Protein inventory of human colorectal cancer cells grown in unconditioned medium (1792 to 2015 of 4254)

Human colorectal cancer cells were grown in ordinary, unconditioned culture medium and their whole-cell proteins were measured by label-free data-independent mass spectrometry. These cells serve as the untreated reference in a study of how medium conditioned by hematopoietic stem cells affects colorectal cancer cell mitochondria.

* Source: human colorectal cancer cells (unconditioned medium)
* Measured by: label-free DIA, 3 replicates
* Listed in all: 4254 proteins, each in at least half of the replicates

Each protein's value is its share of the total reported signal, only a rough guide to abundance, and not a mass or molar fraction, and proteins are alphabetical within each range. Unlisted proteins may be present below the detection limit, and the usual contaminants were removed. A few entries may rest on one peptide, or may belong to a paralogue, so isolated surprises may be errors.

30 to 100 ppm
* A0A8I5KWQ7 – FERM domain-containing protein
* AAAS
* AARSD1
* ACACA
* ACSF3
* AGPS
* ALDH2
* AP1M1
* AP3D1
* ARIH1
* ARL3
* ARPP19
* ASNS
* ASS1
* ATP5MK
* B2R6X6 – Peptidyl-prolyl cis-trans isomerase
* B3KPV9 – cDNA FLJ32326 fis, clone PROST2004332, highly similar to Brain-specific angiogenesis inhibitor1-associated protein 2
* B4E106 – cDNA FLJ53399, highly similar to Monocarboxylate transporter 1
* B7Z5V6 – Lysosomal alpha-glucosidase
* BRIX1
* C8orf33
* CARM1
* CCDC6
* CCDC86
* CD9
* CDC73
* CDK2
* CIAO1
* CISD2
* CLDN4
* CLPX
* CMPK1
* COA4
* CPSF1
* CRIP2
* CSRP1
* CTR9
* CTSZ
* CUL3
* DCTN3
* DDAH1
* DDRGK1
* DDX27
* DDX52
* DDX56
* DHFR
* DHX29
* DIAPH1
* DIS3
* DPP9
* DUSP23
* DYNC1LI1
* ECH1
* ECHDC1
* EPPK1
* EPS8L2
* ERG28
* EXOSC6
* FAM120B
* FAM136A
* FKBP8
* FREM3
* GADD45GIP1
* GAR1
* GATD3
* GGA2
* GMPPA
* GMPR
* GNG12
* GOPC
* GRWD1
* GSDMD
* GTF2H4
* GTF3C3
* GYS1
* H3BNX3 – FAD/NAD(P)-binding domain-containing protein
* HEBP1
* HEXIM1
* HEXIM2
* HIBADH
* HNRNPH2
* HSD17B11
* HSD17B12
* HSDL2
* IDH3B
* ILKAP
* KLC1
* KTN1
* LARP4B
* LMAN1
* MACF1
* MAN2A1
* MAVS
* MB2
* MCMBP
* MFAP1
* MOV10
* MRM3
* MRPL11
* MRPL17
* MRPL19
* MRPL21
* MRPL23
* MRPL45
* MRPL54
* MRPS16
* MRPS33
* MRPS7
* MTX1
* NANS
* NCAPH
* NCBP2
* NCEH1
* NCLN
* NCSTN
* NDUFA11
* NDUFAB1
* NDUFAF2
* NDUFS7
* NENF
* NFU1
* NHP2
* NIT2
* NMT1
* NOL3
* NOL7
* NPLOC4
* NRAS
* NSUN5
* NT5DC1
* NUBP1
* NUP155
* NUP160
* NUP205
* NUP37
* NUP50
* NUP85
* NUP98
* OSBP
* PAPOLA
* PCK2
* PDCD4
* PDHX
* PDS5A
* PEA15
* PELP1
* PFDN4
* PLOD3
* PLXNB2
* PM20D2
* PMM2
* PMPCA
* PNPT1
* PPM1A
* PPP1R12A
* PRPF38A
* PRRC2C
* PSMA2
* PSPC1
* PTPN2
* PTRH2
* PTRHD1
* PYM1
* RBM12
* RBM12B
* RBM27
* RELA
* RFC3
* RGS10
* SCAMP3
* SDF4
* SEC23IP
* SEC24B
* SEC61G
* SLC12A2
* SLC25A22
* SMARCC2
* SMIM20
* SMU1
* SNRNP40
* SNRPGP15/SNRPG
* SPTLC1
* SQOR
* SRM
* SRP19
* SRP54
* SRPRA
* SSR4
* STON2
* STUB1
* STXBP2
* SULT1A1
* SUMF2
* SUMO1
* TBL1XR1
* TBP
* THG1L
* THUMPD1
* TMED5
* TOMM6
* TSG101
* TST
* TSTD1
* TTC1
* TYMS
* UBA6
* UBE2E1
* UBE2G1
* UBFD1
* UBQLN4
* UBXN4
* UMPS
* UTP18
* VASP
* VRK1
* WARS1
* WASF2
* WBP2
* WDR3
* WDR5
* WRNIP1
* XPNPEP1
* ZC3HAV1
* ZNF428